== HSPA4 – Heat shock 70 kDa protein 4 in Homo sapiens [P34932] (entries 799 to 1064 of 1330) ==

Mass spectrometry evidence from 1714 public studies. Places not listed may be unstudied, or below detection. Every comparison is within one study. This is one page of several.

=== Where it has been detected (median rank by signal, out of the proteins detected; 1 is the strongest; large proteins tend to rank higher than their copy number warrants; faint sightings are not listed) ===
- intervertebral disc  rank 450 of 1400 (1 study)
- kidney  rank 680 of 3100 (8 studies, middle half 390 to 810)
- bronchoalveolar lavage fluid  rank 520 of 1800 (5 studies, 230 to 1400)
- monocytes (Homo sapiens with Zika virus)  rank 660 of 2800 (1 study)
- liver spheroids  rank 760 of 3700 (2 studies, 510 to 1000)
- metastatic tumor  rank 570 of 2100 (1 study)
- lens  rank 370 of 880 (2 studies, 360 to 390)
- kidney tubules  rank 880 of 5000 (1 study)
- glomerulus  rank 510 of 1700 (4 studies, 390 to 950)
- endometrial stromal cells  rank 450 of 1300 (1 study)
- right ventricle myocardium  rank 650 of 2600 (1 study)
- temporal artery  rank 830 of 4200 (1 study)
- gingival crevicular fluid  rank 380 of 880 (1 study)
- lateral ganglionic eminence  rank 360 of 770 (1 study)
- anus  rank 650 of 2600 (1 study)
- skeletal muscle fibers  rank 640 of 2400 (5 studies, 360 to 830)
- proximal colon  rank 510 of 1600 (1 study)
- skin tumor  rank 1000 of 6500 (1 study)
- anterior lens capsule  rank 960 of 5500 (1 study)
- spinal cord  rank 370 of 820 (1 study)
- exocrine pancreas  rank 1000 of 5800 (2 studies, 850 to 1100)
- lymph node  rank 590 of 2000 (1 study)
- medial ganglionic eminence  rank 370 of 760 (1 study)
- N/TERT-1 keratinocytes  rank 1100 of 6900 (1 study)
- skeletal muscle organoids  rank 410 of 920 (1 study)
- trigeminal ganglion  rank 650 of 2300 (1 study)
- left ventricle myocardium  rank 710 of 2700 (2 studies, 450 to 970)
- esophageal epithelium  rank 690 of 2500 (1 study)
- distal colon  rank 540 of 1600 (1 study)
- glomeruli  rank 860 of 3800 (2 studies, 490 to 1200)
- primary hepatocytes  rank 970 of 4900 (3 studies, 960 to 980)
- carotid artery  rank 640 of 2200 (1 study)
- thoracic aorta  rank 1100 of 6800 (1 study)
- OV231 cells  rank 1200 of 7200 (1 study)
- sensorimotor cortex  rank 800 of 3200 (1 study)
- colorectal adenoma  rank 1000 of 5200 (2 studies, 640 to 1400)
- articular cartilage  rank 890 of 3800 (2 studies, 350 to 1400)
- occipital artery  rank 930 of 4200 (1 study)
- endometrial organoids  rank 470 of 1100 (1 study)
- middle temporal gyrus  rank 820 of 3200 (1 study)
- stratum corneum  rank 860 of 3500 (1 study)
- placenta  rank 580 of 1600 (3 studies, 180 to 1000)
- mammary gland  rank 450 of 950 (1 study)
- myotubes  rank 740 of 2500 (3 studies, 170 to 740)
- head and neck squamous cell carcinoma tumor  rank 1400 of 9200 (1 study)
- interventricular septum  rank 1100 of 5400 (1 study)
- sputum  rank 630 of 1800 (3 studies, 280 to 780)
- liver  rank 1000 of 4700 (21 studies, middle half 650 to 1300)
- Purkinje cells  rank 860 of 3400 (1 study)
- hepatocyte spheroids  rank 840 of 3200 (3 studies, 660 to 1100)
- gingival epithelial cells  rank 510 of 1100 (1 study)
- dermal interstitial fluid  rank 550 of 1300 (1 study)
- follicular fluid  rank 480 of 980 (1 study)
- surgical drain fluid  rank 640 of 1700 (1 study)
- ovary  rank 940 of 3600 (2 studies, 710 to 1200)
- pelvis  rank 1200 of 5400 (1 study)
- visceral adipose tissue  rank 750 of 2300 (3 studies, 450 to 800)
- terminal ileum  rank 620 of 1500 (1 study)
- meninges  rank 830 of 2800 (2 studies, 320 to 1300)
- inner annulus fibrosus  rank 500 of 970 (1 study)
- epidermal keratinocytes  rank 880 of 2900 (3 studies, 600 to 1300)
- heart  rank 850 of 2800 (5 studies, 320 to 1100)
- iPSC-derived skeletal muscle cells  rank 560 of 1200 (1 study)
- skin dermal-epidermal junction  rank 500 of 920 (1 study)
- HepaRG cells  rank 780 of 2200 (3 studies, 470 to 860)
- bile  rank 750 of 2000 (2 studies, 620 to 880)
- HEK293T cells (Homo sapiens with Human immunodeficiency virus 1)  rank 470 of 800 (1 study)
- pancreatic stroma  rank 750 of 2000 (1 study)
- leukocytes  rank 500 of 880 (1 study)
- femoral artery  rank 1000 of 3600 (1 study)
- hepatocytes  rank 1000 of 3500 (7 studies, 350 to 1400)
- semen  rank 730 of 1800 (1 study)
- amniotic fluid cells  rank 900 of 2700 (1 study)
- sweat  rank 530 of 920 (2 studies, 500 to 560)
- right atrial appendage  rank 1100 of 3900 (1 study)
- drain fluid  rank 680 of 1500 (1 study)
- gingiva  rank 670 of 1400 (1 study)
- olfactory mucosa  rank 1000 of 3300 (1 study)
- jejunal mucosa  rank 1400 of 6400 (1 study)
- menstrual blood-derived mesenchymal stem cells  rank 640 of 1300 (1 study)
- subcutaneous adipose tissue  rank 1000 of 3100 (4 studies, 530 to 1600)
- thyroid  rank 800 of 1900 (3 studies, 460 to 800)
- soleus muscle  rank 1200 of 4700 (2 studies, 1000 to 1500)
- jejunal enterocytes  rank 1400 of 6200 (1 study)
- muscle-tendon tissue  rank 1000 of 3000 (1 study)
- infected red blood cells (Plasmodium falciparum with Homo sapiens)  rank 810 of 1900 (1 study)
- MKN45 cells  rank 920 of 2400 (1 study)
- lung airway cells  rank 720 of 1500 (1 study)
- thrombus  rank 790 of 1800 (2 studies, 330 to 1300)
- type 1 skeletal muscle fibers  rank 830 of 1900 (1 study)
- ileal surface epithelium  rank 620 of 1100 (1 study)
- HFE145 cells  rank 940 of 2400 (1 study)
- myocardium  rank 1000 of 2800 (1 study)
- amnion  rank 920 of 2100 (1 study)
- intracellular in epithelial cells (Pseudomonas aeruginosa with Homo sapiens)  rank 1300 of 4200 (1 study)
- type 2 skeletal muscle fibers  rank 920 of 1900 (1 study)
- rectal cancer  rank 1300 of 4000 (1 study)
- bile duct  rank 1400 of 4600 (1 study)
- tubulointerstitium  rank 770 of 1300 (1 study)
- seminal vesicle  rank 950 of 1800 (1 study)
- skull  rank 1500 of 4200 (2 studies, 890 to 2100)
- melanoma tumor  rank 1200 of 2700 (1 study)
- alveoli  rank 890 of 1400 (1 study)
- intestine  rank 1200 of 2400 (2 studies, 760 to 1600)
- NUGC-4 cells  rank 1200 of 2300 (1 study)
- appendix  rank 1300 of 2000 (1 study)
- PEO1 cells  rank 2300 of 6300 (1 study)
- pelvis bone marrow  rank 2500 of 5500 (1 study)
- skull bone marrow  rank 2400 of 4300 (1 study)
- vertebra bone marrow  rank 3400 of 5400 (1 study)

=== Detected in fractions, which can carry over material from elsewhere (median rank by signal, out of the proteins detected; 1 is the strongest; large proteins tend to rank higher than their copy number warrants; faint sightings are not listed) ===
- fibroblasts, cytosol  rank 29 of 6100 (1 study)
- LS1034 cells, culture medium  rank 30 of 5700 (1 study)
- fibroblasts, cytosol (Homo sapiens with Murine respirovirus)  rank 32 of 5900 (1 study)
- Huh7 cells, cytoplasm  rank 34 of 5700 (1 study)
- HEK293T cells, gel filtration complex fractions  rank 19 of 1500 (1 study)
- K562 cells, NP-40-soluble fraction  rank 37 of 5400 (1 study)
- Huh7 cells, culture medium  rank 20 of 1400 (1 study)
- colorectal cancer cell lines, culture medium  rank 35 of 4100 (1 study)
- lung cancer cell lines, culture medium  rank 37 of 4100 (1 study)
- HNSCC cell lines, culture medium  rank 38 of 3000 (1 study)
- H522 cells, culture medium  rank 26 of 1300 (1 study)
- SUIT-2 cells, culture medium  rank 36 of 1900 (1 study)
- RKO cells, culture medium  rank 42 of 2200 (1 study)
- MIA PaCa-2 cells, culture medium  rank 46 of 2600 (2 studies, 39 to 54)
- HCT116 cells, cytoplasm  rank 50 of 3000 (2 studies, 26 to 74)
- MEG-01 cells, secretome  rank 45 of 2300 (1 study)
- JEG-3 cells, extracellular vesicles (Homo sapiens with Zika virus)  rank 39 of 1600 (1 study)
- MDA-MB-468 cells, culture medium  rank 48 of 2400 (1 study)
- MIA PaCa-2 cells, soluble fraction  rank 44 of 2000 (1 study)
- HBEC3-KT cells, culture medium  rank 23 of 460 (1 study)
- H1703 cells, culture medium  rank 38 of 1100 (1 study)
- HEK293 cells, culture medium  rank 51 of 1900 (2 studies, 25 to 77)
- H1650 cells, culture medium  rank 33 of 730 (1 study)
- HCC4018 cells, culture medium  rank 47 of 1500 (1 study)
- MHCCLM3 cells, extracellular vesicles  rank 48 of 1500 (1 study)
- iPSC-derived cortical neurons, insoluble fraction  rank 71 of 3200 (1 study)
- KM12L4a cells, culture medium  rank 70 of 2700 (1 study)
- H3255 cells, culture medium  rank 39 of 840 (1 study)
- glioblastoma cells, culture medium  rank 65 of 2300 (2 studies, 30 to 100)
- C-33 A cells, cytoplasm  rank 66 of 2300 (1 study)
- retina, lysis buffer extract  rank 92 of 4400 (1 study)
- HEK293 cells, soluble fraction  rank 92 of 4300 (1 study)
- pancreatic ductal adenocarcinoma cells, secretome  rank 78 of 3100 (1 study)
- MDA-MB-231 cells, culture medium  rank 73 of 2700 (3 studies, 27 to 200)
- HEK293F cells, cytoplasm  rank 110 of 5700 (1 study)
- pancreatic cancer cell lines, culture medium  rank 79 of 2900 (2 studies, 42 to 120)
- pancreatic cancer cell lines, cell surface  rank 89 of 3600 (1 study)
- HBEC34-KT cells, culture medium  rank 56 of 1400 (1 study)
- brain microvascular endothelial cells, culture medium  rank 63 of 1700 (1 study)
- cancer-associated fibroblasts, culture medium  rank 100 of 4100 (1 study)
- white matter, extracellular vesicles  rank 94 of 3500 (1 study)
- HPDE cells, culture medium  rank 72 of 2000 (1 study)
- PANC-1 cells, culture medium  rank 79 of 2200 (2 studies, 51 to 110)
- HEK293 cells, cytosol  rank 80 of 2200 (2 studies, 57 to 100)
- MDA-MB-231 cells, sheddome supernatant  rank 78 of 2100 (1 study)
- H1975 cells, culture medium  rank 52 of 920 (2 studies, 51 to 54)
- iPSC-derived astrocytes, culture medium  rank 98 of 3100 (1 study)
- HCT116 cells, culture medium  rank 86 of 2400 (2 studies, 53 to 120)
- HEK293T cells, culture medium  rank 71 of 1600 (1 study)
- LoVo cells, culture medium  rank 84 of 2100 (1 study)
- NCI-H2081 cells, culture medium  rank 70 of 1400 (1 study)
- cerebral cortex, synaptoneurosomes  rank 140 of 5400 (1 study)
- JEG-3 cells, extracellular vesicles  rank 79 of 1600 (1 study)
- Expi293F cells, extracellular vesicles  rank 110 of 2900 (1 study)
- 1411H cells, culture medium  rank 64 of 990 (1 study)
- SW480 cells, culture medium  rank 120 of 3700 (2 studies, 110 to 130)
- MHCC97L cells, extracellular vesicles  rank 81 of 1500 (1 study)
- HCC4006 cells, culture medium  rank 64 of 850 (1 study)
- SW1573 cells, culture medium  rank 69 of 970 (1 study)
- naive pluripotent stem cells, chromatin  rank 170 of 5600 (1 study)
- retina, RIPA buffer extract  rank 150 of 4600 (1 study)
- MCF-7 cells, culture medium  rank 56 of 580 (1 study)
- HEK293F cells, cytosol  rank 120 of 2900 (1 study)
- metastatic melanoma tissue, extracellular vesicles  rank 180 of 6000 (1 study)
- HCC4011 cells, culture medium  rank 68 of 850 (1 study)
- HEK293T cells, FUS droplets  rank 120 of 2400 (1 study)
- MHCC97L cells, culture medium  rank 79 of 1100 (1 study)
- OE21 cells, culture medium  rank 84 of 1200 (1 study)
- 16HBE14o- cells, extracellular vesicles  rank 70 of 830 (1 study)
- HIPEC cells, extracellular vesicles (Homo sapiens with Human betaherpesvirus 5)  rank 120 of 2300 (1 study)
- K562 cells, lysosomal insoluble fraction  rank 150 of 3600 (1 study)
- bronchoalveolar lavage fluid, depleted of abundant proteins  rank 100 of 1700 (1 study)
- HCA2 fibroblasts, cytosol  rank 44 of 300 (1 study)
- H2228 cells, culture medium  rank 96 of 1300 (1 study)
- HaCaT cells, culture medium  rank 88 of 1100 (3 studies, 73 to 160)
- pancreatic stellate cells, culture medium  rank 120 of 2100 (1 study)
- brain, total lysate  rank 88 of 1100 (1 study)
- myotubes, culture medium  rank 140 of 2500 (1 study)
- HCT116 cells, nucleus  rank 160 of 3500 (3 studies, 160 to 1200)
- prostate cancer cells, culture medium  rank 170 of 3600 (2 studies, 140 to 210)
- A431 cells, culture medium  rank 98 of 1100 (1 study)
- HEK293T cells, microsomes  rank 240 of 6400 (1 study)
- SiHa cells, cytoplasm  rank 140 of 2200 (1 study)
- BEAS-2B cells, cytoplasm  rank 190 of 3800 (1 study)
- AsPC-1 cells, culture medium  rank 120 of 1300 (1 study)
- fetal cortex cerebroids, cellular CHAPS-soluble fraction  rank 170 of 2700 (1 study)
- LoVo cells, extracellular vesicles  rank 140 of 2000 (1 study)
- induced pluripotent stem cells, culture medium  rank 130 of 1600 (1 study)
- LNCaP cells, extracellular vesicles  rank 200 of 3800 (1 study)
- frontal cortex, high-speed pellet  rank 110 of 1100 (1 study)
- HS-5 cells, culture medium  rank 150 of 1900 (1 study)
- breast cancer cell lines, culture medium  rank 130 of 1500 (1 study)
- MOLM-14 cells, extracellular vesicles  rank 180 of 2800 (1 study)
- THP-1 cells, culture medium  rank 160 of 2000 (1 study)
- HIPEC cells, extracellular vesicles  rank 170 of 2200 (1 study)
- HT-29 cells, culture medium  rank 170 of 2200 (1 study)
- nasal epithelial cells, mucus  rank 230 of 4000 (1 study)
- keratinocytes, culture medium  rank 150 of 1600 (1 study)
- DiFi cells, supermeres  rank 130 of 1100 (2 studies, 120 to 130)
- 3D bone model, culture medium  rank 180 of 2300 (1 study)
- bronchial epithelial cells, mucus  rank 240 of 4000 (1 study)
- frontal cortex, aggregate-depleted supernatant  rank 150 of 1500 (1 study)
- fibroblasts, nucleus (Homo sapiens with Murine respirovirus)  rank 320 of 6600 (1 study)
- fibroblasts, nucleus  rank 320 of 6600 (1 study)
- COLO 205 cells, culture medium  rank 190 of 2200 (1 study)
- Caco-2 cells, culture medium  rank 180 of 2100 (2 studies, 180 to 190)
- HF-TERT fibroblasts, cell surface (Homo sapiens with human cytomegalovirus)  rank 160 of 1700 (1 study)
- MDA-MB-231 cells, cytosol  rank 260 of 4200 (1 study)
- kidney organoids, cellular fraction  rank 260 of 4100 (1 study)
- fibroblasts, culture medium  rank 150 of 1300 (1 study)
- LAPC-4 cells, extracellular vesicles  rank 310 of 5600 (1 study)
- tumoroids, culture medium  rank 110 of 760 (1 study)
- red blood cells, membranes  rank 140 of 1100 (1 study)
- A549 cells, culture medium  rank 230 of 2900 (2 studies, 120 to 330)
- Brodmann area 39 cortex, sarkosyl-insoluble fraction  rank 150 of 1200 (1 study)
- Jurkat cells, extracellular vesicles  rank 240 of 3100 (2 studies, 150 to 330)
- MT-2 cells, culture medium (Homo sapiens with human T-lymphotropic virus 1)  rank 120 of 830 (1 study)
- hippocampus, lysis buffer extract  rank 290 of 4300 (1 study)
- IMR-90 cells, soluble fraction  rank 370 of 7100 (1 study)
- pancreatic cancer cells, culture medium  rank 160 of 1300 (1 study)
- PC-3 cells, extracellular vesicles  rank 270 of 3600 (1 study)
- iPSC-derived astrocytes, extracellular vesicles  rank 280 of 3600 (1 study)
- endometrial stromal cells, culture medium  rank 120 of 620 (1 study)
- PC-3 cells, membranes  rank 320 of 4600 (1 study)
- HD-MB03 cells, nucleus  rank 220 of 2200 (1 study)
- plasma cells, cell surface  rank 280 of 3500 (1 study)
- pancreatic cancer stem cells, culture medium  rank 180 of 1400 (1 study)
- blood, depleted of abundant proteins  rank 130 of 710 (1 study)
- breast cancer bone metastatic cells, Dact1 condensates  rank 160 of 1100 (1 study)
- HUVEC, culture medium  rank 280 of 3100 (1 study)
- engineered vascular tissue, soluble extract  rank 450 of 8100 (1 study)
- apoptotic bodies, extracellular vesicles  rank 240 of 2200 (1 study)
- neuroblastoma tumoroids, culture medium  rank 180 of 1200 (1 study)
- trophectoderm stem cells, extracellular vesicles  rank 250 of 2300 (1 study)
- iPSC-derived motor neurons, synaptosomes  rank 300 of 3300 (1 study)
- iPSC-derived astrocytes, extracellular vesicles (Homo sapiens with JC polyomavirus)  rank 320 of 3600 (1 study)
- spinal cord, synaptoneurosomes  rank 400 of 5500 (1 study)
- MIHA cells, extracellular vesicles  rank 230 of 1800 (1 study)
- brain microvascular endothelial cells, extracellular vesicles  rank 260 of 2200 (2 studies, 240 to 270)
- angular gyrus, Sarkosyl-soluble fraction  rank 350 of 4000 (1 study)
- HT-29 cells, extracellular vesicles  rank 260 of 2300 (1 study)
- MDA-MB-231 cells, cell surface  rank 120 of 450 (1 study)
- WI-26 fibroblasts, culture medium  rank 250 of 2000 (1 study)
- dental pulp stem cells, culture medium  rank 270 of 2300 (1 study)
- cancer-associated myofibroblasts, culture medium  rank 180 of 1000 (1 study)
- HCT116 cells, membranes  rank 310 of 3100 (2 studies, 260 to 360)
- BEAS-2B cells, nucleus  rank 340 of 3600 (1 study)
- HEK293 cells, nucleoplasm  rank 350 of 3700 (2 studies, 330 to 370)
- seminal plasma, extracellular vesicles  rank 270 of 2200 (1 study)
- U937 cells, culture medium  rank 260 of 2100 (1 study)
- SH-SY5Y cells, mitochondria  rank 320 of 3000 (1 study)
- substantia nigra pars compacta, neuromelanin granules  rank 200 of 1200 (1 study)
- retina, extracellular vesicles  rank 210 of 1300 (1 study)
- HepG2 cells, culture medium  rank 200 of 1100 (1 study)
- K562 cells, extracellular vesicles  rank 240 of 1700 (2 studies, 180 to 300)
- Ewing sarcoma xenograft tumors, plasma membrane (Homo sapiens with Mus musculus)  rank 250 of 1800 (1 study)